## sna-2 Small Nuclear RNA (snRNA) Associated protein, Caenorhabditis elegans

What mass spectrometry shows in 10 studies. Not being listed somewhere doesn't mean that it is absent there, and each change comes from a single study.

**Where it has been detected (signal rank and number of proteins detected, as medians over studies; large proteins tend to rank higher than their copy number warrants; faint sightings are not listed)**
- embryo	no. 890 of 1900 (1 study)
- young adult	no. 2000 of 5400 (1 study)
- gonad	no. 1600 of 2700 (1 study)
- whole organism	no. 2700 of 5200 (2 studies, 2000 to 3400)
- whole animal	no. 3200 of 5500 (2 studies, 2800 to 3500)

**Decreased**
- added Hsp17 vs no added chaperone, in soluble fraction of lysate from non-synchronized hsp-17 deletion Caenorhabditis elegans heated at 37 °C: 2.6x (n=4)

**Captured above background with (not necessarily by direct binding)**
- GFP-SNA-1 anti-GFP pull-down vs control beads, in immunoprecipitates from embryonic extract of Caenorhabditis elegans expressing GFP-tagged SNA-1: quantified only in SNA-1 pull-down (n=3)
- GFP-SNA-1 anti-GFP pull-down vs control beads, both from RNase A/T1-treated extract, in immunoprecipitates from RNase A/T1-treated embryonic extract of Caenorhabditis elegans expressing GFP-tagged SNA-1: quantified only in SNA-1 pull-down (n=2)
- SNA-2::GFP pull-down vs control beads, in anti-GFP pull-downs from embryo extracts of C. elegans expressing SNA-2::GFP: 680x (n=4)
- SNA-2::GFP pull-down vs control beads, DMSO-treated embryos, in anti-GFP pull-downs from embryo extracts of C. elegans expressing SNA-2::GFP and auxin-degron-tagged SNA-3: quantified only in DMSO GFP IP (n=3)
- SNA-2::GFP pull-down vs control beads, 5-Ph-IAA-AM-treated embryos, in anti-GFP pull-downs from embryo extracts of C. elegans expressing SNA-2::GFP and auxin-degron-tagged SNA-3: quantified only in auxin GFP IP (n=3)
- SUT-1::GFP pull-down vs control beads, RNase-treated extract, in anti-GFP pull-downs from RNase-treated embryo extracts of C. elegans expressing SUT-1::GFP: quantified only in SUT-1 GFP IP (n=3)
- MSTR-1::TurboID pull-down vs wild-type N2 (no TurboID), in streptavidin pull-downs from L4-stage Caenorhabditis elegans worms grown on OP50 with biotin at 25 C: quantified only in MSTR-1 TurboID (n=3)